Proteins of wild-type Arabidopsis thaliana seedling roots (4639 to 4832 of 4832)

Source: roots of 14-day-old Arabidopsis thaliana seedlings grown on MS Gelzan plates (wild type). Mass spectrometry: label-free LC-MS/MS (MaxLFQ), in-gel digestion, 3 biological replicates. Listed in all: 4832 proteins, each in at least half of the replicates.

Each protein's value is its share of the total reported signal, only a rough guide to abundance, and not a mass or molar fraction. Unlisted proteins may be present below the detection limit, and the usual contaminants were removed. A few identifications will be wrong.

4639. 4CL3 (4-coumarate--CoA ligase 3)  7.1 ppm, seen in 2 of 3
4640. At3g62370 (AT3G62370 protein)  7.1 ppm
4641. TON2 (Probable serine/threonine-protein phosphatase 2A regulatory subunit B'' subunit TON2)  7.1 ppm
4642. P4H7 (Probable prolyl 4-hydroxylase 7)  7 ppm
4643. At4g18230 (UDP-N-acetylglucosamine transferase subunit ALG14)  7 ppm, seen in 2 of 3
4644. RABA2B (Ras-related protein RABA2b)  7 ppm, seen in 2 of 3
4645. UGT89A2 (UDP-glycosyltransferase 89A2)  7 ppm
4646. At1g27752 (Ubiquitin system component Cue protein)  7 ppm, seen in 2 of 3
4647. CSU2 (Protein COP1 SUPPRESSOR 2)  7 ppm, seen in 2 of 3
4648. TIM13 (Mitochondrial import inner membrane translocase subunit TIM13)  7 ppm, seen in 2 of 3
4649. APUM23 (Pumilio homolog 23)  7 ppm, seen in 2 of 3
4650. NRPC2 (DNA-directed RNA polymerase III subunit 2)  7 ppm, seen in 2 of 3
4651. PDP1 (PWWP domain-containing protein 1)  6.9 ppm
4652. At4g02220 (MYND-type domain-containing protein)  6.9 ppm
4653. At3g21215 (RRM domain-containing protein)  6.9 ppm, seen in 2 of 3
4654. OBE1 (Protein OBERON 1)  6.9 ppm, seen in 2 of 3
4655. FRS3 (Protein FAR1-RELATED SEQUENCE 3)  6.9 ppm, seen in 2 of 3
4656. At4g26130 (AT4g26130/F20B18_240)  6.9 ppm, seen in 2 of 3
4657. PUX11 (Plant UBX domain-containing protein 11)  6.9 ppm
4658. RAF28 (RAF-like MAPKKK 28)  6.8 ppm, seen in 2 of 3
4659. At2g44260 (DUF946 family protein (DUF946))  6.8 ppm, seen in 2 of 3
4660. At5g09270 ((thale cress) hypothetical protein)  6.8 ppm
4661. RDM16 (Protein RDM16)  6.7 ppm
4662. ERD6 (Sugar transporter ERD6)  6.7 ppm
4663. At5g22620 (Probable 2-carboxy-D-arabinitol-1-phosphatase)  6.7 ppm, seen in 2 of 3
4664. At1g69030 (BSD domain-containing protein)  6.6 ppm, seen in 2 of 3
4665. PSBP1 (Oxygen-evolving enhancer protein 2-1, chloroplastic)  6.6 ppm
4666. OSML (Ubiquitin Fold Modifier 1, Osmotin 34-like)  6.6 ppm, seen in 2 of 3
4667. SUD1 (Probable E3 ubiquitin ligase SUD1)  6.6 ppm, seen in 2 of 3
4668. RRP46 (Exosome complex exonuclease RRP46 homolog)  6.6 ppm
4669. At5g13200 (GEM-like protein 5)  6.6 ppm, seen in 2 of 3
4670. COBL9 (COBRA-like protein 9)  6.6 ppm, seen in 2 of 3
4671. FUT6 (Fucosyltransferase 6)  6.5 ppm, seen in 2 of 3
4672. ML5 (Protein MEI2-like 5)  6.5 ppm
4673. At1g27430 (GYF domain-containing protein)  6.5 ppm
4674. PAGR (Protein PECTIC ARABINOGALACTAN SYNTHESIS-RELATED)  6.5 ppm, seen in 2 of 3
4675. At1g63830 (PLAC8 family protein)  6.4 ppm, seen in 2 of 3
4676. PCK2 (Phosphoenolpyruvate carboxykinase (ATP) 2)  6.4 ppm
4677. ZEP (Zeaxanthin epoxidase, chloroplastic)  6.4 ppm, seen in 2 of 3
4678. CKA3 (Casein kinase II subunit alpha-3)  6.4 ppm, seen in 2 of 3
4679. DEK1 (DEK domain-containing chromatin-associated protein 1)  6.4 ppm, seen in 2 of 3
4680. EDR1 (Serine/threonine-protein kinase EDR1)  6.3 ppm
4681. TBL16 (Protein trichome birefringence-like 16)  6.3 ppm
4682. GLP2A (Germin-like protein subfamily 1 member 18)  6.3 ppm, seen in 2 of 3
4683. LHCB4.2 (Chlorophyll a-b binding protein CP29.2, chloroplastic)  6.3 ppm, seen in 2 of 3
4684. TMN4 (Transmembrane 9 superfamily member 4)  6.2 ppm, seen in 2 of 3
4685. ARI5 (Probable E3 ubiquitin-protein ligase ARI5)  6.2 ppm, seen in 2 of 3
4686. At4g30500 (Uncharacterized protein AT4g30500)  6.2 ppm
4687. ALA10 (Phospholipid-transporting ATPase 10)  6.2 ppm, seen in 2 of 3
4688. NIG (NSP (nuclear shuttle protein)-interacting GTPase)  6.2 ppm, seen in 2 of 3
4689. CFBP1 (Fructose-1,6-bisphosphatase 1, chloroplastic)  6.1 ppm, seen in 2 of 3
4690. ABCC5 (ABC transporter C family member 5)  6.1 ppm, seen in 2 of 3
4691. CKL1 (Casein kinase 1-like protein 1)  6.1 ppm, seen in 2 of 3
4692. CCZ1B (Vacuolar fusion protein CCZ1 homolog B)  6.1 ppm, seen in 2 of 3
4693. At1g43900 (Probable protein phosphatase 2C 11)  6.1 ppm
4694. At3g17430 (Probable sugar phosphate/phosphate translocator At3g17430)  6.1 ppm, seen in 2 of 3
4695. At1g04900 (Protein arginine methyltransferase NDUFAF7)  6.1 ppm, seen in 2 of 3
4696. ELC (Protein ELC)  6.1 ppm, seen in 2 of 3
4697. At3g25580 (Thioredoxin domain-containing protein)  6.1 ppm, seen in 2 of 3
4698. At1g14820 (AT1G14820 protein)  6.1 ppm, seen in 2 of 3
4699. THF1 (Protein THYLAKOID FORMATION 1, chloroplastic)  6.1 ppm, seen in 2 of 3
4700. SIS8 (Probable serine/threonine-protein kinase SIS8)  6.1 ppm, seen in 2 of 3
4701. At1g02150 (Pentatricopeptide repeat-containing protein At1g02150)  6 ppm
4702. FIPS5 (FIP1[V]-like protein)  6 ppm
4703. PEL1 (Protein PELOTA 1)  6 ppm, seen in 2 of 3
4704. NAA20 (N-terminal acetyltransferase B complex catalytic subunit NAA20)  6 ppm, seen in 2 of 3
4705. FIP37 (FKBP12-interacting protein of 37 kDa)  6 ppm, seen in 2 of 3
4706. At1g04420 (Aldo/keto reducatase family protein)  5.9 ppm, seen in 2 of 3
4707. AP17 (AP-2 complex subunit sigma)  5.9 ppm, seen in 2 of 3
4708. ACR3 (ACT domain-containing protein ACR3)  5.9 ppm, seen in 2 of 3
4709. PBL36 (Serine/threonine-protein kinase PBL36)  5.9 ppm, seen in 2 of 3
4710. At5g66950 (Uncharacterized protein At5g66950)  5.9 ppm, seen in 2 of 3
4711. RRM1 (RNA recognition motif-containing protein 1)  5.9 ppm
4712. SNX4 (SORTING NEXIN 4)  5.8 ppm, seen in 2 of 3
4713. At1g30130 (At1g30130)  5.8 ppm, seen in 2 of 3
4714. HRD1B (ERAD-associated E3 ubiquitin-protein ligase HRD1B)  5.8 ppm, seen in 2 of 3
4715. REC3 (Protein REDUCED CHLOROPLAST COVERAGE 3)  5.8 ppm, seen in 2 of 3
4716. At2g31725 ((thale cress) hypothetical protein)  5.7 ppm, seen in 2 of 3
4717. At4g38370 (Phosphoglycerate mutase family protein)  5.6 ppm, seen in 2 of 3
4718. GOS12 (Golgi SNAP receptor complex member 1-2)  5.6 ppm, seen in 2 of 3
4719. At5g01460 (LIMR family protein At5g01460)  5.6 ppm, seen in 2 of 3
4720. AMI1 (Amidase 1)  5.6 ppm, seen in 2 of 3
4721. UBC30 (Ubiquitin-conjugating enzyme E2 30)  5.5 ppm, seen in 2 of 3
4722. At2g41040 (Uncharacterized methyltransferase At2g41040, chloroplastic)  5.5 ppm, seen in 2 of 3
4723. PAT13 (Probable protein S-acyltransferase 13)  5.5 ppm, seen in 2 of 3
4724. FEY (Dehydrogenase/reductase SDR family member FEY)  5.5 ppm, seen in 2 of 3
4725. THO5B (THO complex subunit 5B)  5.5 ppm, seen in 2 of 3
4726. SUVH9 (Histone-lysine N-methyltransferase family member SUVH9)  5.5 ppm, seen in 2 of 3
4727. CKB1 (Casein kinase II subunit beta-1)  5.5 ppm
4728. GATA (Glutamyl-tRNA(Gln) amidotransferase subunit A, chloroplastic/mitochondrial)  5.5 ppm, seen in 2 of 3
4729. CRK29 (Cysteine-rich receptor-like protein kinase 29)  5.5 ppm, seen in 2 of 3
4730. At1g11480 (Eukaryotic translation initiation factor-like protein)  5.5 ppm
4731. RAF24 (RAF-like serine/threonine-protein kinase 24)  5.4 ppm, seen in 2 of 3
4732. At4g00670 (At4g00670)  5.4 ppm, seen in 2 of 3
4733. At4g31460 (Large ribosomal subunit protein bL28m)  5.4 ppm, seen in 2 of 3
4734. RPL17 (Large ribosomal subunit protein bL17c)  5.4 ppm, seen in 2 of 3
4735. At5g49220 ((thale cress) hypothetical protein)  5.4 ppm
4736. At2g47710 (Adenine nucleotide alpha hydrolases-like superfamily protein)  5.4 ppm, seen in 2 of 3
4737. SWI3C (SWI/SNF complex subunit SWI3C)  5.4 ppm
4738. At1g65570 (Pectin lyase-like superfamily protein)  5.4 ppm
4739. At1g15810 (Small ribosomal subunit protein uS15c)  5.4 ppm, seen in 2 of 3
4740. IDN2 (Protein INVOLVED IN DE NOVO 2)  5.4 ppm, seen in 2 of 3
4741. GSNAP (Gamma-soluble NSF attachment protein)  5.4 ppm, seen in 2 of 3
4742. At2g19160 (Core-2/I-branching beta-1,6-N-acetylglucosaminyltransferase family protein)  5.3 ppm, seen in 2 of 3
4743. At3g51100 (Altered inheritance of mitochondria protein)  5.3 ppm, seen in 2 of 3
4744. At5g66675 (UPF0496 protein At5g66675)  5.3 ppm, seen in 2 of 3
4745. NMT3 (Phosphoethanolamine N-methyltransferase 3)  5.3 ppm, seen in 2 of 3
4746. At1g14340 ((thale cress) hypothetical protein)  5.2 ppm, seen in 2 of 3
4747. At5g11910 (Alpha/beta-Hydrolases superfamily protein)  5.2 ppm, seen in 2 of 3
4748. At1g70180 (Sterile alpha motif (SAM) domain-containing protein)  5.2 ppm, seen in 2 of 3
4749. At3g59630 (2-(3-amino-3-carboxypropyl)histidine synthase subunit 2)  5.1 ppm, seen in 2 of 3
4750. At3g01380 (GPI ethanolamine phosphate transferase 1)  5.1 ppm, seen in 2 of 3
4751. At5g48800 (BTB/POZ domain-containing protein At5g48800)  5.1 ppm, seen in 2 of 3
4752. VIP5 (Protein RTF1 homolog)  5.1 ppm, seen in 2 of 3
4753. KAKU4 (Protein KAKU4)  5 ppm, seen in 2 of 3
4754. At3g62330 (Zinc knuckle (CCHC-type) family protein)  5 ppm
4755. At1g05320 (Uncharacterized protein At1g05320)  5 ppm
4756. WEB1 (Protein WEAK CHLOROPLAST MOVEMENT UNDER BLUE LIGHT 1)  5 ppm, seen in 2 of 3
4757. At1g10140 (At1g10140)  4.9 ppm, seen in 2 of 3
4758. MAIN (Protein MAINTENANCE OF MERISTEMS)  4.9 ppm, seen in 2 of 3
4759. At5g23590 ((thale cress) hypothetical protein)  4.9 ppm
4760. MUR3 (Xyloglucan galactosyltransferase MUR3)  4.8 ppm, seen in 2 of 3
4761. At5g44390 (Berberine bridge enzyme-like 25)  4.8 ppm, seen in 2 of 3
4762. URT1 (UTP:RNA uridylyltransferase 1)  4.8 ppm, seen in 2 of 3
4763. CHR24 (Protein CHROMATIN REMODELING 24)  4.8 ppm, seen in 2 of 3
4764. ACR4 (ACT domain-containing protein ACR4)  4.8 ppm, seen in 2 of 3
4765. CHLD (Magnesium-chelatase subunit ChlD, chloroplastic)  4.8 ppm, seen in 2 of 3
4766. PEX5 (Peroxisome biogenesis protein 5)  4.7 ppm, seen in 2 of 3
4767. ISPE (4-diphosphocytidyl-2-C-methyl-D-erythritol kinase, chloroplastic)  4.7 ppm, seen in 2 of 3
4768. APUM3 (Pumilio homolog 3)  4.6 ppm, seen in 2 of 3
4769. At1g72480 (Uncharacterized protein At1g72480)  4.6 ppm, seen in 2 of 3
4770. At3g01260 (Galactose mutarotase-like superfamily protein)  4.6 ppm, seen in 2 of 3
4771. CIP4.1 (COP1-interacting protein 4.1)  4.6 ppm, seen in 2 of 3
4772. CYCL1-1 (Cyclin-L1-1)  4.6 ppm, seen in 2 of 3
4773. NOC4 (Protein NUCLEOLAR COMPLEX ASSOCIATED 4)  4.4 ppm, seen in 2 of 3
4774. At1g14210 (Uncharacterized protein)  4.4 ppm, seen in 2 of 3
4775. At1g05910 (ATPase family AAA domain-containing protein At1g05910)  4.3 ppm, seen in 2 of 3
4776. ACA9 (Calcium-transporting ATPase 9, plasma membrane-type)  4.3 ppm, seen in 2 of 3
4777. EBS7 (ethyl methanesulfonate-mutagenized brassinosteroid- insensitive 1 suppressor 7)  4.3 ppm, seen in 2 of 3
4778. CHLM (Magnesium protoporphyrin IX methyltransferase, chloroplastic)  4.3 ppm
4779. TPS19 (Terpenoid synthase 19)  4.2 ppm, seen in 2 of 3
4780. At5g26760 (Putative RNA polymerase II subunit B1 CTD phosphatase RPAP2 homolog)  4.2 ppm, seen in 2 of 3
4781. REM19 (B3 domain-containing protein REM19)  4.2 ppm, seen in 2 of 3
4782. AUG5 (AUGMIN subunit 5)  4.1 ppm
4783. At3g19870 (AP-5 complex subunit beta-like protein)  4 ppm, seen in 2 of 3
4784. PDIL1-5 (Protein disulfide isomerase-like 1-5)  4 ppm, seen in 2 of 3
4785. At3g15650 (Alpha/beta-Hydrolases superfamily protein)  4 ppm, seen in 2 of 3
4786. At5g11900 (Translation machinery-associated protein 22)  4 ppm, seen in 2 of 3
4787. GRIK1 (Serine/threonine-protein kinase GRIK1)  4 ppm, seen in 2 of 3
4788. CAMTA4 (Calmodulin-binding transcription activator 4)  4 ppm, seen in 2 of 3
4789. HIL1 (HEAT INDUCIBLE LIPASE1)  4 ppm
4790. HEN4 (KH domain-containing protein HEN4)  3.9 ppm
4791. TBL35 (Protein trichome birefringence-like 35)  3.9 ppm, seen in 2 of 3
4792. THIC (Phosphomethylpyrimidine synthase, chloroplastic)  3.8 ppm, seen in 2 of 3
4793. DTX47 (Protein DETOXIFICATION 47, chloroplastic)  3.7 ppm, seen in 2 of 3
4794. ML1 (Protein MEI2-like 1)  3.7 ppm, seen in 2 of 3
4795. gpmA2 (2,3-bisphosphoglycerate-dependent phosphoglycerate mutase 2)  3.6 ppm, seen in 2 of 3
4796. At3g23540 (Serine aminopeptidase S33 domain-containing protein)  3.6 ppm, seen in 2 of 3
4797. At5g58510 (Rab3 GTPase-activating protein catalytic subunit)  3.6 ppm
4798. At5g54860 (Probable folate-biopterin transporter 4)  3.6 ppm, seen in 2 of 3
4799. UGT84A1 (UDP-glycosyltransferase 84A1)  3.6 ppm, seen in 2 of 3
4800. BIG4 (Brefeldin A-inhibited guanine nucleotide-exchange protein 4)  3.6 ppm, seen in 2 of 3
4801. NIFU5 (NifU-like protein 5, mitochondrial)  3.5 ppm, seen in 2 of 3
4802. SUA (SUPPRESSOR OF ABI3-5)  3.5 ppm
4803. At3g51980 (Nucleotide exchange factor Fes1 domain-containing protein)  3.4 ppm, seen in 2 of 3
4804. BET11 (Bet1-like SNARE 1-1)  3.4 ppm
4805. At5g67220 (tRNA-dihydrouridine(16/17) synthase [NAD(P)(+)])  3.4 ppm, seen in 2 of 3
4806. At5g23110 (Uncharacterized protein At5g23110)  3.4 ppm, seen in 2 of 3
4807. TPR16 (tetratricopeptide repeat 16, DNA J protein C31)  3.3 ppm, seen in 2 of 3
4808. MOS2 (Protein MOS2)  3.3 ppm
4809. PXC1 (Leucine-rich repeat receptor-like protein kinase PXC1)  3.2 ppm
4810. S-ACP-DES2 (Stearoyl-[acyl-carrier-protein] 9-desaturase 2, chloroplastic)  3.2 ppm, seen in 2 of 3
4811. At3g52100 (RING/FYVE/PHD-type zinc finger family protein)  3 ppm
4812. GAUT6 (Probable galacturonosyltransferase 6)  2.9 ppm, seen in 2 of 3
4813. RPL5 (Large ribosomal subunit protein uL5c)  2.8 ppm, seen in 2 of 3
4814. DCR (BAHD acyltransferase DCR)  2.8 ppm, seen in 2 of 3
4815. BHLH140 (Transcription factor bHLH140)  2.8 ppm
4816. GIP1 (GBF-interacting protein 1)  2.7 ppm, seen in 2 of 3
4817. At4g26450 (Uncharacterized protein At4g26450)  2.7 ppm, seen in 2 of 3
4818. KIN7D (Kinesin-like protein KIN-7D, mitochondrial)  2.7 ppm, seen in 2 of 3
4819. GLO4 (Peroxisomal (S)-2-hydroxyacid oxidase GLO4)  2.7 ppm, seen in 2 of 3
4820. KINUB (Kinesin-like protein KIN-UB)  2.6 ppm, seen in 2 of 3
4821. DPE1 (4-alpha-glucanotransferase DPE1, chloroplastic/amyloplastic)  2.5 ppm, seen in 2 of 3
4822. QKY (Protein QUIRKY)  2.5 ppm, seen in 2 of 3
4823. B120 (G-type lectin S-receptor-like serine/threonine-protein kinase B120)  2.4 ppm, seen in 2 of 3
4824. CBE1 (Conserved Binding of eIF4E 1)  2.4 ppm, seen in 2 of 3
4825. TPR2 (tetratricopeptide repeat 2)  2.3 ppm, seen in 2 of 3
4826. TRAF1A (TNF receptor-associated factor homolog 1a)  2.3 ppm, seen in 2 of 3
4827. At1g17030 (Uncharacterized protein At1g17030/F20D23_27)  2.2 ppm, seen in 2 of 3
4828. CPR5 (Protein CPR-5)  2.1 ppm, seen in 2 of 3
4829. PDX11 (Pyridoxal 5'-phosphate synthase subunit PDX1.1)  2.1 ppm, seen in 2 of 3
4830. At4g39680 (SAP domain-containing protein)  2 ppm, seen in 2 of 3
4831. At5g63260 (Zinc finger CCCH domain-containing protein 67)  1.8 ppm, seen in 2 of 3
4832. SAP3 (Zinc finger A20 and AN1 domain-containing stress-associated protein 3)  1.5 ppm, seen in 2 of 3